# Interaction partners of FLAG-tagged RRP1B purified from human HEK293T cells

RRP1B is a nucleolar protein that takes part in ribosome biogenesis and is a known binding partner of protein phosphatase 1. Cells given a non-targeting siRNA were transfected with 3xFLAG-RRP1B. Proteins captured on anti-FLAG beads were compared with those from cells carrying the empty vector.

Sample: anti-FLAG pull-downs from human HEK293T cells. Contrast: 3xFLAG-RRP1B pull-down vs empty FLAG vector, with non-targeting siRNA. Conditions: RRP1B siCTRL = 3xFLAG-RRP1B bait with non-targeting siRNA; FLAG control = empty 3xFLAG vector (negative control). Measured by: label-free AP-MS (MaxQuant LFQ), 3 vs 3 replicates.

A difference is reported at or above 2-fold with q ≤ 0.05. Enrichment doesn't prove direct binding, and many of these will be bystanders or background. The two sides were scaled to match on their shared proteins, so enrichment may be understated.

Of 331 proteins compared, 107 were enriched.

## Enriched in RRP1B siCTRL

| gene name | name | fold | consistent replicates |
| --- | --- | --- | --- |
| RRP1B | Ribosomal RNA processing protein 1 homolog B | 43000× | 3/3 |
| PPP1CC | Serine/threonine-protein phosphatase PP1-gamma catalytic subunit | 260× | 3/3 |
| RPL6 | Large ribosomal subunit protein eL6 | 210× | 3/3 |
| RPL4 | Large ribosomal subunit protein uL4 | 170× | 3/3 |
| RPL13 | Large ribosomal subunit protein eL13 | 170× | 3/3 |
| RPL3 | Large ribosomal subunit protein uL3 | 150× | 3/3 |
| RPL8 | Large ribosomal subunit protein uL2 | 86× | 3/3 |
| RPS9 | Small ribosomal subunit protein uS4 | 79× | 3/3 |
| RPL15 | Large ribosomal subunit protein eL15 | 73× | 3/3 |
| RPL7 | Large ribosomal subunit protein uL30 | 68× | 3/3 |
| RPL18 | Large ribosomal subunit protein eL18 | 58× | 3/3 |
| RPL13A | Large ribosomal subunit protein uL13 | 57× | 3/3 |
| RPS24 | Small ribosomal subunit protein eS24 | 50× | 3/3 |
| RPS2 | Small ribosomal subunit protein uS5 | 47× | 3/3 |
| RPL7A | Large ribosomal subunit protein eL8 | 46× | 3/3 |
| RPL23A | Large ribosomal subunit protein uL23 | 42× | 3/3 |
| RPL36 | Large ribosomal subunit protein eL36 | 39× | 3/3 |
| RPL24 | Large ribosomal subunit protein eL24 | 33× | 3/3 |
| RPS8 | Small ribosomal subunit protein eS8 | 31× | 3/3 |
| RPL14 | Large ribosomal subunit protein eL14 | 30× | 3/3 |
| RPS6 | Small ribosomal subunit protein eS6 | 28× | 3/3 |
| NPM1 | Nucleophosmin | 27× | 3/3 |
| YBX1 | Y-box-binding protein 1 | 26× | 3/3 |
| HNRNPM | Heterogeneous nuclear ribonucleoprotein M | 25× | 3/3 |
| SET/SETSIP | Protein SET | 24× | 3/3 |
| RPL17 | Large ribosomal subunit protein uL22 | 20× | 3/3 |
| H2BC13/H2BC15 | Histone H2B type 1-L | 19× | 3/3 |
| NCL | Nucleolin | 19× | 3/3 |
| H4C1 | Histone H4 | 18× | 3/3 |
| H3C15/H3-4/H3-3A/… | Histone H3.2 | 16× | 3/3 |
| FBL | rRNA 2'-O-methyltransferase fibrillarin | 14× | 3/3 |
| RPS3A | Small ribosomal subunit protein eS1 | 14× | 3/3 |
| H2AC14/H2AC12/H2AJ/… | Histone H2A type 1-J | 13× | 3/3 |
| H1-4 | Histone H1.4 | 13× | 3/3 |
| RPLP2 | Large ribosomal subunit protein P2 | 12× | 3/3 |
| RPLP0 | Large ribosomal subunit protein uL10 | 11× | 3/3 |
| NAT10 | RNA cytidine acetyltransferase | 9.8× | 3/3 |
| NOP2 | 28S rRNA (cytosine(4447)-C(5))-methyltransferase | 9.1× | 3/3 |
| RPS4X | Small ribosomal subunit protein eS4, X isoform | 8.9× | 3/3 |
| RPS18 | Small ribosomal subunit protein uS13 | 8.3× | 3/3 |
| DDX21 | Nucleolar RNA helicase 2 | 7.9× | 3/3 |
| RPL31 | Large ribosomal subunit protein eL31 | 7.8× | 3/3 |
| RPS11 | Small ribosomal subunit protein uS17 | 7.8× | 3/3 |
| RPS12 | Small ribosomal subunit protein eS12 | 7.3× | 3/3 |
| IGF2BP1 | Insulin-like growth factor 2 mRNA-binding protein 1 | 6× | 3/3 |
| NOP56 | Nucleolar protein 56 | 5.6× | 3/3 |
| SSB | Lupus La protein | 5.5× | 3/3 |
| RRBP1 | Ribosome-binding protein 1 | 5.4× | 3/3 |
| TRA2B | Transformer-2 protein homolog beta | 5× | 3/3 |
| HNRNPU | Heterogeneous nuclear ribonucleoprotein U | 4.9× | 3/3 |
| PRPF19 | Pre-mRNA-processing factor 19 | 4.8× | 3/3 |
| RSL1D1 | Ribosomal L1 domain-containing protein 1 | 4.5× | 3/3 |
| ALYREF | THO complex subunit 4 | 3.7× | 3/3 |
| DDB1 | DNA damage-binding protein 1 | 3.7× | 3/3 |
| NOP58 | Nucleolar protein 58 | 3.6× | 3/3 |
| SRSF3 | Serine/arginine-rich splicing factor 3 | 3.5× | 3/3 |
| RPS27 | Small ribosomal subunit protein eS27 | 3.4× | 3/3 |
| RPS7 | Small ribosomal subunit protein eS7 | 3.2× | 3/3 |
| H1-2 | Histone H1.2 | 3.1× | 3/3 |
| CKAP4 | Cytoskeleton-associated protein 4 | 3× | 3/3 |
| A8K3Y5 | Cell growth-regulating nucleolar protein | 2.6× | 3/3 |
| HSPA1A/HSPA1B | Heat shock 70 kDa protein 1A | 2.5× | 3/3 |
| HSPA8 | Heat shock cognate 71 kDa protein | 2.4× | 3/3 |
| RBBP4 | Histone-binding protein RBBP4 | 2.4× | 3/3 |
| XRCC6 | X-ray repair cross-complementing protein 6 | 2.2× | 3/3 |
| RPL23 | Large ribosomal subunit protein uL14 | 2.2× | 3/3 |
| RPL11 | Large ribosomal subunit protein uL5 | 2.2× | 3/3 |
| HNRNPF | Heterogeneous nuclear ribonucleoprotein F | 2.1× | 3/3 |
| RPS16 | Small ribosomal subunit protein uS9 | 2.1× | 3/3 |
| EWSR1 | RNA-binding protein EWS | 2.1× | 3/3 |
| RBMX/RBMXL1 | RNA-binding motif protein, X chromosome | 2.1× | 3/3 |
| EMG1 | Ribosomal RNA small subunit methyltransferase NEP1 | 2× | 3/3 |

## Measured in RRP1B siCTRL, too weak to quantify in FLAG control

| gene | protein name | replicates detected |
| --- | --- | --- |
| RPL34 | Large ribosomal subunit protein eL34 | 3/3 |
| DDX54 | ATP-dependent RNA helicase DDX54 | 3/3 |
| PDCD11 | Protein RRP5 homolog | 3/3 |
| RPL26/RPL26L1 | Large ribosomal subunit protein uL24 | 3/3 |
| RPL21 | Large ribosomal subunit protein eL21 | 3/3 |
| BOP1 | Ribosome biogenesis protein BOP1 | 3/3 |
| EBNA1BP2 | Probable rRNA-processing protein EBP2 | 3/3 |
| RRS1 | Ribosome biogenesis regulatory protein homolog | 3/3 |
| MYBBP1A | Myb-binding protein 1A | 3/3 |
| H2BC21/H2BC3/H2BC17/… | Histone H2B type 2-E | 3/3 |
| WDR12 | Ribosome biogenesis protein WDR12 | 3/3 |
| RPLP1 | Large ribosomal subunit protein P1 | 3/3 |
| FAU | Ubiquitin-like FUBI-ribosomal protein eS30 fusion protein | 3/3 |
| GNL3 | Guanine nucleotide-binding protein-like 3 | 3/3 |
| KPNA1 | Importin subunit alpha-5 | 3/3 |
| GTPBP4 | GTP-binding protein 4 | 3/3 |
| RPL36A/RPL36AL | Large ribosomal subunit protein eL42 | 3/3 |
| PPAN | Suppressor of SWI4 1 homolog | 3/3 |
| NOP16 | Nucleolar protein 16 | 3/3 |
| H2AC6/H2AC25/H2AC4 | Histone H2A type 1-C | 3/3 |
| DDX27 | Probable ATP-dependent RNA helicase DDX27 | 3/3 |
| NOL6 | Nucleolar protein 6 | 3/3 |
| YBX3 | Y-box-binding protein 3 | 3/3 |
| MDK | Midkine | 3/3 |
| RPS15 | Small ribosomal subunit protein uS19 | 3/3 |
| NOC3L | Nucleolar complex protein 3 homolog | 3/3 |
| CEBPZ | CCAAT/enhancer-binding protein zeta | 3/3 |
| SURF6 | Surfeit locus protein 6 | 3/3 |
| GNL2 | Nucleolar GTP-binding protein 2 | 3/3 |
| MAK16 | Protein MAK16 homolog | 3/3 |
| WDR36 | WD repeat-containing protein 36 | 3/3 |
| CCDC86 | Coiled-coil domain-containing protein 86 | 3/3 |
| TBL2 | Transducin beta-like protein 2 | 3/3 |
| WDR3 | WD repeat-containing protein 3 | 3/3 |
| NHP2 | H/ACA ribonucleoprotein complex subunit 2 | 3/3 |

The PP1 gamma catalytic subunit ranks just after the bait, consistent with RRP1B acting as a PP1 regulatory subunit. Many of the other enriched proteins are large-subunit ribosomal proteins and 60S assembly factors, including BOP1 and WDR12 of the PeBoW complex, RRS1, EBNA1BP2 and MYBBP1A. Histones and hnRNPs may be carried along through bound RNA or chromatin.